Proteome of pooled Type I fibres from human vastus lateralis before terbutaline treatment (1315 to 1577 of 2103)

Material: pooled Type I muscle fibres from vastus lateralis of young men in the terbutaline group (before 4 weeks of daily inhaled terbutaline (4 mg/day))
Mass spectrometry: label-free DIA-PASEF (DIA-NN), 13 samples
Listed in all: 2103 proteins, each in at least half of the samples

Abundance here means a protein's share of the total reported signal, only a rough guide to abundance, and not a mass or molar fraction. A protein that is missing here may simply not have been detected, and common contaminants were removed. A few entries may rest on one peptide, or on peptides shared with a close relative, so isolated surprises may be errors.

1315. RPL24: 39 ppm
1316. TMX2: 39 ppm
1317. CCT4: 39 ppm
1318. MME: 38 ppm
1319. SNTB1: 38 ppm
1320. EIF3B: 38 ppm
1321. IAH1: 38 ppm
1322. RPS3A: 38 ppm
1323. PNPT1: 38 ppm
1324. PPP2R5A: 38 ppm
1325. PMVK: 38 ppm
1326. GPT2: 38 ppm
1327. SFXN1: 38 ppm
1328. NUP62: 38 ppm, found in 12 of 13
1329. EHD4: 38 ppm
1330. DCAF8: 38 ppm
1331. SYPL2: 38 ppm
1332. TIPRL: 38 ppm
1333. GALK1: 38 ppm
1334. SLC25A6: 37 ppm, found in 12 of 13
1335. PSMB7: 37 ppm
1336. AUH: 37 ppm
1337. BCAP31: 37 ppm, found in 10 of 13
1338. UBAP2: 37 ppm, found in 12 of 13
1339. MMAB: 37 ppm, found in 12 of 13
1340. TMX4: 37 ppm
1341. DYNC1I2: 37 ppm
1342. PSME2: 37 ppm
1343. NDUFA1: 37 ppm, found in 12 of 13
1344. ENDOG: 37 ppm, found in 12 of 13
1345. PDCL3: 37 ppm
1346. PPM1H: 37 ppm, found in 12 of 13
1347. SRM: 37 ppm
1348. NUCB1: 37 ppm
1349. HNRNPF: 37 ppm
1350. MACROH2A1: 37 ppm
1351. HHATL: 37 ppm
1352. CSNK2A1: 37 ppm
1353. MYH8: 36 ppm, found in 9 of 13
1354. EHBP1L1: 36 ppm
1355. ARPC5: 36 ppm
1356. CMC2: 36 ppm, found in 8 of 13
1357. BAX: 36 ppm
1358. LRRC39: 36 ppm
1359. TARDBP: 36 ppm
1360. MBNL1: 36 ppm
1361. LHPP: 36 ppm
1362. DARS1: 36 ppm
1363. RRAS: 36 ppm
1364. TPPP: 36 ppm, found in 12 of 13
1365. ATP2B1: 36 ppm, found in 11 of 13
1366. RTCA: 36 ppm
1367. APOC3: 36 ppm
1368. RBP1: 36 ppm
1369. ETHE1: 36 ppm, found in 11 of 13
1370. PSMD12: 36 ppm
1371. UQCC2: 36 ppm
1372. PMPCB: 36 ppm
1373. BCKDHA: 36 ppm
1374. PALMD: 36 ppm
1375. C4orf54: 35 ppm, found in 12 of 13
1376. PSMD7: 35 ppm
1377. ARL8B: 35 ppm
1378. TUBB2A: 35 ppm
1379. NAPG: 35 ppm
1380. GNG11: 35 ppm
1381. ART3: 35 ppm
1382. MTRES1: 35 ppm
1383. TGFBI: 35 ppm
1384. SLC25A20: 35 ppm, found in 12 of 13
1385. STUB1: 35 ppm
1386. GNB1: 35 ppm
1387. TPD52L1: 35 ppm, found in 12 of 13
1388. ABRAXAS2: 35 ppm
1389. LYPLAL1: 35 ppm
1390. DHX9: 35 ppm
1391. DUSP29: 35 ppm, found in 11 of 13
1392. AMPD3: 34 ppm, found in 12 of 13
1393. CHCHD10: 34 ppm, found in 12 of 13
1394. HMGCL: 34 ppm
1395. THY1: 34 ppm, found in 12 of 13
1396. SRP9: 34 ppm
1397. TIMM10: 34 ppm, found in 12 of 13
1398. OSBP: 34 ppm
1399. CFH: 34 ppm
1400. DHTKD1: 34 ppm
1401. STX7: 34 ppm, found in 10 of 13
1402. RCN2: 34 ppm
1403. TOM1L2: 34 ppm
1404. AGK: 34 ppm
1405. VPS35: 34 ppm
1406. SDR39U1: 34 ppm
1407. APOB: 34 ppm
1408. ILF3: 34 ppm, found in 12 of 13
1409. PA2G4: 34 ppm
1410. COASY: 34 ppm
1411. FKBP7: 34 ppm
1412. FAU: 34 ppm, found in 10 of 13
1413. PSMC5: 33 ppm
1414. TRIP10: 33 ppm
1415. COPB2: 33 ppm, found in 12 of 13
1416. NPLOC4: 33 ppm
1417. VAMP3: 33 ppm, found in 10 of 13
1418. COMT: 33 ppm
1419. PFDN5: 33 ppm
1420. MRPS11: 33 ppm, found in 12 of 13
1421. COPS7A: 33 ppm
1422. TIMM22: 33 ppm
1423. PPBP: 33 ppm
1424. CNN3: 33 ppm
1425. NEK7: 33 ppm
1426. VWA8: 33 ppm
1427. CHMP4B: 33 ppm
1428. DCAF6: 33 ppm, found in 12 of 13
1429. BCAT2: 33 ppm
1430. EIF4G2: 33 ppm
1431. PALLD: 32 ppm
1432. KHDRBS1: 32 ppm
1433. LARS1: 32 ppm
1434. PLAA: 32 ppm
1435. PPIL3: 32 ppm, found in 12 of 13
1436. COA7: 32 ppm
1437. TMX1: 32 ppm
1438. CLIC1: 32 ppm
1439. ITIH4: 32 ppm
1440. ITGA7: 32 ppm
1441. VPS25: 32 ppm
1442. SNX2: 32 ppm
1443. EEA1: 32 ppm
1444. SUOX: 32 ppm, found in 11 of 13
1445. H2AZ1: 32 ppm
1446. RPL26L1: 32 ppm, found in 10 of 13
1447. ATOX1: 32 ppm
1448. NAA50: 32 ppm
1449. ATP6V1E1: 32 ppm
1450. UFC1: 32 ppm
1451. SNX3: 31 ppm
1452. H2BC20P: 31 ppm
1453. NANS: 31 ppm
1454. HLA-DRA: 31 ppm
1455. CHCHD2: 31 ppm
1456. TMEM143: 31 ppm
1457. DMAC2L: 31 ppm
1458. MLYCD: 31 ppm
1459. RPL31: 31 ppm
1460. EIF2S1: 31 ppm
1461. SLC44A2: 31 ppm
1462. MEMO1: 31 ppm
1463. UBE2D3: 31 ppm, found in 10 of 13
1464. MLEC: 31 ppm
1465. SFPQ: 31 ppm
1466. NGLY1: 31 ppm, found in 12 of 13
1467. RETREG1: 31 ppm
1468. TNPO1: 31 ppm
1469. DHRS7B: 31 ppm
1470. HINT3: 31 ppm
1471. BCAM: 31 ppm
1472. UCHL5: 31 ppm
1473. ABCF1: 31 ppm
1474. H6PD: 31 ppm
1475. GCN1: 31 ppm
1476. MTX1: 30 ppm
1477. VARS1: 30 ppm
1478. RBM8A: 30 ppm
1479. TAGLN2: 30 ppm
1480. DAP3: 30 ppm
1481. STRN3: 30 ppm
1482. PREB: 30 ppm, found in 12 of 13
1483. RBM38: 30 ppm
1484. RPA2: 30 ppm, found in 12 of 13
1485. CAPZA1: 30 ppm
1486. SPAG7: 30 ppm
1487. HACD1: 30 ppm
1488. ADK: 30 ppm
1489. LSS: 30 ppm
1490. APPL1: 30 ppm
1491. FLOT1: 30 ppm
1492. RPS2: 30 ppm
1493. ERH: 30 ppm
1494. KYAT3: 29 ppm, found in 11 of 13
1495. CUL4A: 29 ppm
1496. TPPP3: 29 ppm
1497. PLG: 29 ppm
1498. SUGT1: 29 ppm
1499. DNAJA4: 29 ppm
1500. NCK2: 29 ppm
1501. RRAD: 29 ppm, found in 10 of 13
1502. ARPC2: 29 ppm
1503. GPS1: 29 ppm
1504. EIF2S3: 29 ppm
1505. PAIP1: 29 ppm, found in 11 of 13
1506. PAICS: 29 ppm
1507. PRPSAP1: 29 ppm
1508. SNAP23: 29 ppm
1509. SERPIND1: 29 ppm
1510. PHAX: 29 ppm
1511. MYH11: 29 ppm, found in 12 of 13
1512. IGHV3-7: 29 ppm
1513. FBLN5: 28 ppm, found in 11 of 13
1514. APRT: 28 ppm, found in 11 of 13
1515. MPST: 28 ppm
1516. LPIN1: 28 ppm
1517. SARS1: 28 ppm
1518. MRPS25: 28 ppm
1519. HOMER2: 28 ppm
1520. TRAPPC3: 28 ppm, found in 12 of 13
1521. TKFC: 28 ppm
1522. GSS: 28 ppm
1523. MRPL49: 28 ppm
1524. HNRNPUL2: 28 ppm, found in 11 of 13
1525. RO60: 28 ppm
1526. HIKESHI: 28 ppm
1527. METTL26: 28 ppm
1528. LAMTOR1: 28 ppm
1529. MRPL44: 28 ppm
1530. MRPL45: 28 ppm
1531. MVP: 28 ppm
1532. MRPS27: 28 ppm
1533. VTA1: 28 ppm
1534. TIMM9: 28 ppm
1535. RPS18: 27 ppm
1536. DNM2: 27 ppm
1537. GABARAPL2: 27 ppm
1538. TXNDC5: 27 ppm, found in 11 of 13
1539. SKIC3: 27 ppm
1540. CTSG: 27 ppm, found in 12 of 13
1541. RPS3: 27 ppm
1542. PPM1B: 27 ppm
1543. ASPN: 27 ppm
1544. EIF3G: 27 ppm
1545. RPL35A: 27 ppm, found in 7 of 13
1546. ANK3: 27 ppm
1547. CLYBL: 27 ppm, found in 11 of 13
1548. NUDC: 27 ppm
1549. DPP3: 27 ppm
1550. ALDH1A2: 27 ppm, found in 11 of 13
1551. LIN7C: 27 ppm
1552. NLN: 27 ppm
1553. SH3BGRL: 27 ppm
1554. EML1: 27 ppm, found in 12 of 13
1555. UBAP2L: 26 ppm
1556. SEC24C: 26 ppm
1557. PTER: 26 ppm
1558. PPID: 26 ppm, found in 8 of 13
1559. LASP1: 26 ppm, found in 11 of 13
1560. ENY2: 26 ppm, found in 12 of 13
1561. KTN1: 26 ppm
1562. LZIC: 26 ppm, found in 8 of 13
1563. FAM120A: 26 ppm, found in 11 of 13
1564. BPHL: 26 ppm, found in 12 of 13
1565. RAB24: 26 ppm
1566. CDV3: 26 ppm
1567. STOML2: 26 ppm
1568. RNF114: 26 ppm, found in 10 of 13
1569. AP1B1: 26 ppm
1570. AP2B1: 26 ppm, found in 12 of 13
1571. RABEP1: 26 ppm, found in 12 of 13
1572. PRMT5: 26 ppm
1573. SSB: 26 ppm
1574. TMED4: 25 ppm
1575. CHID1: 25 ppm
1576. PIN4: 25 ppm
1577. DYNC1LI2: 25 ppm, found in 11 of 13